LOC100686488 – Uncharacterized protein, Canis lupus

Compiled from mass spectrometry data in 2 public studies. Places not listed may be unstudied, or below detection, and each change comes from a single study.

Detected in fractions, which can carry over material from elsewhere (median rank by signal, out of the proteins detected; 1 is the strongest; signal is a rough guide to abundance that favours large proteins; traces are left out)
  distal colon, mucus | no. 260 of 3600 (1 study)
  proximal colon, mucus | no. 350 of 3200 (1 study)
  cecum, mucus | no. 450 of 2700 (1 study)
  ileum, mucus | no. 710 of 3100 (1 study)
  duodenum, mucus | no. 890 of 3300 (1 study)
  jejunum, mucus | no. 960 of 3500 (1 study)

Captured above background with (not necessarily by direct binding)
  Pals1-APEX2-EGFP (0 min) vs NES-APEX2 control — streptavidin pull-downs of APEX2 proximity-labelled proteins from MDCK-II cells — 2.6× (n=4)